Title: Metabolite changes in postmortem inferior temporal gyrus in fragile X-associated tremor/ataxia syndrome

FXTAS affects some carriers of an FMR1 premutation (about 55–200 CGG repeats) later in life, causing tremor, ataxia and cognitive decline. Its pathology includes white-matter disease and intranuclear inclusions that are linked to toxicity of the expanded-repeat FMR1 RNA. Frozen postmortem tissue from the inferior temporal gyrus (Brodmann area 20) of donors with FXTAS was compared with that of control donors by untargeted GC-TOF mass spectrometry.

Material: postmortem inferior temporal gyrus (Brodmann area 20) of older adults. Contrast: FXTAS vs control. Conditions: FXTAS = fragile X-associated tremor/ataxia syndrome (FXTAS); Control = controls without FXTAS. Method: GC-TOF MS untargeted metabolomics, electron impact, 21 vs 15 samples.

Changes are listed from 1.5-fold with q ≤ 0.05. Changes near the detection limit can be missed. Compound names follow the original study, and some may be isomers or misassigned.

Of 168 compounds compared, none was higher and 1 lower in “FXTAS” than in “Control”.

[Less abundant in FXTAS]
* Cytidine [2.6×, 21/21 agree]

Cytidine is a pyrimidine nucleoside used in RNA synthesis and in the CDP pathways that make membrane phospholipids. Postmortem interval and donor medication can affect nucleoside levels in brain tissue.